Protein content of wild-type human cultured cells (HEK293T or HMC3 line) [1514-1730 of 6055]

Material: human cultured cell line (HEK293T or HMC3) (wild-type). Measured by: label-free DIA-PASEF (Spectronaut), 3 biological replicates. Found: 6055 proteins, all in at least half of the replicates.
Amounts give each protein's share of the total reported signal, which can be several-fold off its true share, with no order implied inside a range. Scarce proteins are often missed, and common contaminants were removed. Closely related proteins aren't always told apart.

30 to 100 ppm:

| gene | protein |
| --- | --- |
| AARS2 | Alanine--tRNA ligase, mitochondrial |
| AARSD1 | Alanyl-tRNA editing protein Aarsd1 |
| ABCF1 | ATP-binding cassette sub-family F member 1 |
| ACSL4 | Long-chain-fatty-acid--CoA ligase 4 |
| ACTN2 | Alpha-actinin-2 |
| AFG3L2 | Mitochondrial inner membrane m-AAA protease component AFG3L2 |
| AK4 | Adenylate kinase 4, mitochondrial |
| AKAP1 | A-kinase anchor protein 1, mitochondrial |
| ALDH1B1 | Aldehyde dehydrogenase X, mitochondrial |
| ALDH3A2 | Aldehyde dehydrogenase family 3 member A2 |
| AP2M1 | AP-2 complex subunit mu |
| AP3B1 | AP-3 complex subunit beta-1 |
| ARL1 | ADP-ribosylation factor-like protein 1 |
| ARPC5 | Actin-related protein 2/3 complex subunit 5 |
| ARPP19 | cAMP-regulated phosphoprotein 19 |
| ATAD1 | Outer mitochondrial transmembrane helix translocase |
| ATOX1 | Copper transport protein ATOX1 |
| ATP5MK | ATP synthase F(0) complex subunit k, mitochondrial |
| ATP6V0D1 | V-type proton ATPase subunit d 1 |
| B3KW79 | Carboxypeptidase |
| BAX | Apoptosis regulator BAX |
| BLVRB | Flavin reductase (NADPH) |
| C19orf53 | Leydig cell tumor 10 kDa protein homolog |
| CALD1 | Caldesmon |
| CAPNS1 | Calpain small subunit 1 |
| CCDC43 | Coiled-coil domain-containing protein 43 |
| CCDC47 | PAT complex subunit CCDC47 |
| CCDC86 | Coiled-coil domain-containing protein 86 |
| CDC27 | Cell division cycle protein 27 homolog |
| CDK5RAP3 | CDK5 regulatory subunit-associated protein 3 |
| CHAF1B | Chromatin assembly factor 1 subunit B |
| CIAO2B | Cytosolic iron-sulfur assembly component 2B |
| CMC1 | COX assembly mitochondrial protein homolog |
| COIL | Coilin |
| COTL1 | Coactosin-like protein |
| CPSF2 | Cleavage and polyadenylation specificity factor subunit 2 |
| CYFIP1 | Cytoplasmic FMR1-interacting protein 1 |
| DDX10 | Probable ATP-dependent RNA helicase DDX10 |
| DDX49 | Probable ATP-dependent RNA helicase DDX49 |
| DDX52 | Probable ATP-dependent RNA helicase DDX52 |
| DDX56 | Probable ATP-dependent RNA helicase DDX56 |
| DNAJB11 | DnaJ homolog subfamily B member 11 |
| DPYSL2 | Dihydropyrimidinase like 2 |
| DRG2 | Developmentally-regulated GTP-binding protein 2 |
| DTYMK | Thymidylate kinase |
| DUSP3 | Dual specificity protein phosphatase 3 |
| ECI1 | Enoyl-CoA delta isomerase 1, mitochondrial |
| EIF2A | Eukaryotic translation initiation factor 2A |
| EIF2B1 | Translation initiation factor eIF2B subunit alpha |
| ELOC | Elongin-C |
| EMC7 | Endoplasmic reticulum membrane protein complex subunit 7 |
| EML4 | Echinoderm microtubule-associated protein-like 4 |
| EPB41L2 | Band 4.1-like protein 2 |
| EXOSC1 | Exosome complex component CSL4 |
| EXOSC10 | Exosome complex component 10 |
| FAF1 | FAS-associated factor 1 |
| FAH | Fumarylacetoacetase |
| FAIM | Fas apoptotic inhibitory molecule 1 |
| FAM98B | Protein FAM98B |
| FANCI | Fanconi anemia group I protein |
| FDFT1 | Squalene synthase |
| FIP1L1 | Factor interacting with PAPOLA and CPSF1 |
| FIS1 | Mitochondrial fission 1 protein |
| FKBP2 | Peptidyl-prolyl cis-trans isomerase FKBP2 |
| FLII | Protein flightless-1 homolog |
| FUNDC2 | FUN14 domain-containing protein 2 |
| GAPVD1 | GTPase-activating protein and VPS9 domain-containing protein 1 |
| GORASP2 | Golgi reassembly-stacking protein 2 |
| GPATCH4 | G patch domain-containing protein 4 |
| GSR | Glutathione reductase, mitochondrial |
| GSTK1 | Glutathione S-transferase kappa 1 |
| GSTM2 | Glutathione S-transferase Mu 2 |
| HBS1L | HBS1-like protein |
| HCCS | Holocytochrome c-type synthase |
| HDAC2 | Histone deacetylase 2 |
| HIBADH | 3-hydroxyisobutyrate dehydrogenase, mitochondrial |
| HINT2 | Adenosine 5'-monophosphoramidase HINT2 |
| HMOX2 | Heme oxygenase 2 |
| HSPA14 | Heat shock 70 kDa protein 14 |
| IDH2 | Isocitrate dehydrogenase [NADP], mitochondrial |
| IFT27 | Intraflagellar transport protein 27 homolog |
| IGF2BP3 | Insulin-like growth factor 2 mRNA-binding protein 3 |
| IRF2BP2 | Interferon regulatory factor 2-binding protein 2 |
| KIF11 | Kinesin-like protein KIF11 |
| KIF2A | Kinesin-like protein KIF2A |
| KRT8 | Keratin, type II cytoskeletal 8 |
| KYAT3 | Kynurenine--oxoglutarate transaminase 3 |
| LAMTOR5 | Ragulator complex protein LAMTOR5 |
| LANCL1 | Glutathione S-transferase LANCL1 |
| LETM1 | Mitochondrial proton/calcium exchanger protein |
| LGALSL | Galectin-related protein |
| LYPLAL1 | Lysophospholipase-like protein 1 |
| MAP1B | Microtubule-associated protein 1B |
| MBD3 | Methyl-CpG-binding domain protein 3 |
| MDC1 | Mediator of DNA damage checkpoint protein 1 |
| ME2 | NAD-dependent malic enzyme, mitochondrial |
| METAP1 | Methionine aminopeptidase 1 |
| METAP2 | Methionine aminopeptidase 2 |
| MGST3 | Glutathione S-transferase 3, mitochondrial |
| MIEN1 | Migration and invasion enhancer 1 |
| MLEC | Malectin |
| MOB1B | MOB kinase activator 1B |
| MOGS | Mannosyl-oligosaccharide glucosidase |
| MRPL1 | Large ribosomal subunit protein uL1m |
| MRPL10 | Large ribosomal subunit protein uL10m |
| MRPL11 | Large ribosomal subunit protein uL11m |
| MRPL43 | Large ribosomal subunit protein mL43 |
| MRPL45 | Large ribosomal subunit protein mL45 |
| MRPL53 | Large ribosomal subunit protein mL53 |
| MRPS18B | Small ribosomal subunit protein mS40 |
| MRPS7 | Small ribosomal subunit protein uS7m |
| NAA10 | N-alpha-acetyltransferase 10 |
| NAE1 | NEDD8-activating enzyme E1 regulatory subunit |
| NCAPG | Condensin complex subunit 3 |
| NDUFA10 | NADH dehydrogenase [ubiquinone] 1 alpha subcomplex subunit 10, mitochondrial |
| NDUFA9 | NADH dehydrogenase [ubiquinone] 1 alpha subcomplex subunit 9, mitochondrial |
| NDUFAF3 | NADH dehydrogenase [ubiquinone] 1 alpha subcomplex assembly factor 3 |
| NDUFS7 | NADH dehydrogenase [ubiquinone] iron-sulfur protein 7, mitochondrial |
| NDUFV2 | NADH dehydrogenase [ubiquinone] flavoprotein 2, mitochondrial |
| NFYB | Nuclear transcription factor Y subunit beta |
| NIBAN2 | Protein Niban 2 |
| NIP7 | 60S ribosome subunit biogenesis protein NIP7 homolog |
| NIPSNAP1 | Protein NipSnap homolog 1 |
| NNT | NAD(P) transhydrogenase, mitochondrial |
| NOB1 | RNA-binding protein NOB1 |
| NOL11 | Nucleolar protein 11 |
| NOP14 | Nucleolar protein 14 |
| NUDCD1 | NudC domain-containing protein 1 |
| NUDCD2 | NudC domain-containing protein 2 |
| NUP133 | Nuclear pore complex protein Nup133 |
| NUP188 | Nucleoporin NUP188 |
| NUP35 | Nucleoporin NUP35 |
| NUP85 | Nuclear pore complex protein Nup85 |
| NXF1 | Nuclear RNA export factor 1 |
| OCIAD1 | OCIA domain-containing protein 1 |
| OGA | Protein O-GlcNAcase |
| OSBP | Oxysterol-binding protein 1 |
| P3H1 | Prolyl 3-hydroxylase 1 |
| PACSIN2 | Protein kinase C and casein kinase substrate in neurons protein 2 |
| PAK2 | Serine/threonine-protein kinase PAK 2 |
| PAPSS1 | Bifunctional 3'-phosphoadenosine 5'-phosphosulfate synthase 1 |
| PDS5A | Sister chromatid cohesion protein PDS5 homolog A |
| PECI | PECI protein |
| PELP1 | Proline-, glutamic acid- and leucine-rich protein 1 |
| PFDN5 | Prefoldin subunit 5 |
| PICALM | Phosphatidylinositol-binding clathrin assembly protein |
| PKN2 | Serine/threonine-protein kinase N2 |
| PLS1 | Plastin-1 |
| PMM2 | Phosphomannomutase 2 |
| PMPCA | Mitochondrial-processing peptidase subunit alpha |
| PMVK | Phosphomevalonate kinase |
| POLR1C | DNA-directed RNA polymerases I and III subunit RPAC1 |
| POLR1D | DNA-directed RNA polymerases I and III subunit RPAC2 |
| PPIL1 | Peptidyl-prolyl cis-trans isomerase-like 1 |
| PPM1F | Protein phosphatase 1F |
| PREB | Guanine nucleotide-exchange factor SEC12 |
| PREP | Prolyl endopeptidase |
| PREPL | Prolyl endopeptidase-like |
| PRKACB | cAMP-dependent protein kinase catalytic subunit beta |
| PSMD9 | 26S proteasome non-ATPase regulatory subunit 9 |
| PTRHD1 | Putative peptidyl-tRNA hydrolase PTRHD1 |
| QDPR | Dihydropteridine reductase |
| RAB13 | Ras-related protein Rab-13 |
| RAB3GAP1 | Rab3 GTPase-activating protein catalytic subunit |
| RAD21 | Double-strand-break repair protein rad21 homolog |
| RAD50 | DNA repair protein RAD50 |
| RALB | Ras-related protein Ral-B |
| RFC3 | Replication factor C subunit 3 |
| RHEB | GTP-binding protein Rheb |
| RIDA | 2-iminobutanoate/2-iminopropanoate deaminase |
| RPRD1A | Regulation of nuclear pre-mRNA domain-containing protein 1A |
| RPRD1B | Regulation of nuclear pre-mRNA domain-containing protein 1B |
| RRM2 | Ribonucleoside-diphosphate reductase subunit M2 |
| S100A10 | Protein S100-A10 |
| SCAMP4 | Secretory carrier-associated membrane protein 4 |
| SCFD1 | Sec1 family domain-containing protein 1 |
| SCYL1 | N-terminal kinase-like protein |
| SHPK | Sedoheptulokinase |
| SLC7A1 | High affinity cationic amino acid transporter 1 |
| SLTM | SAFB-like transcription modulator |
| SMAP | Small acidic protein |
| SMARCC1 | SWI/SNF complex subunit SMARCC1 |
| SMCHD1 | Structural maintenance of chromosomes flexible hinge domain-containing protein 1 |
| SMU1 | WD40 repeat-containing protein SMU1 |
| SNX17 | Sorting nexin-17 |
| SNX27 | Sorting nexin-27 |
| SOAT1 | Sterol O-acyltransferase 1 |
| SPAG9 | C-Jun-amino-terminal kinase-interacting protein 4 |
| SPC24 | Kinetochore protein Spc24 |
| SPCS2 | Signal peptidase complex subunit 2 |
| SREK1 | Splicing regulatory glutamine/lysine-rich protein 1 |
| STEEP1 | STING ER exit protein |
| STK24 | Serine/threonine-protein kinase 24 |
| STT3B | Dolichyl-diphosphooligosaccharide--protein glycosyltransferase subunit STT3B |
| STX12 | Syntaxin-12 |
| SUCLG2 | Succinate--CoA ligase [GDP-forming] subunit beta, mitochondrial |
| SYNJ2BP-COX16 | Cytochrome c oxidase assembly protein COX16 homolog, mitochondrial |
| THOC6 | THO complex subunit 6 |
| TIPRL | TIP41-like protein |
| TLE3 | Transducin-like enhancer protein 3 |
| TMOD3 | Tropomodulin-3 |
| TPM2 | Tropomyosin beta chain |
| TPP2 | Tripeptidyl-peptidase 2 |
| TPRKB | EKC/KEOPS complex subunit TPRKB |
| TRIR | Telomerase RNA component interacting RNase |
| TTC4 | Tetratricopeptide repeat protein 4 |
| TWF1 | Twinfilin-1 |
| UBE2E1 | Ubiquitin-conjugating enzyme E2 E1 |
| UBQLN2 | Ubiquilin-2 |
| UFM1 | Ubiquitin-fold modifier 1 |
| UQCC2 | Ubiquinol-cytochrome c reductase complex assembly factor 2 |
| USP7 | Ubiquitin carboxyl-terminal hydrolase 7 |
| UTP18 | U3 small nucleolar RNA-associated protein 18 homolog |
| UTP3 | Something about silencing protein 10 |
| WDR82 | WD repeat-containing protein 82 |
| WTAP | Pre-mRNA-splicing regulator WTAP |
| XPO7 | Exportin-7 |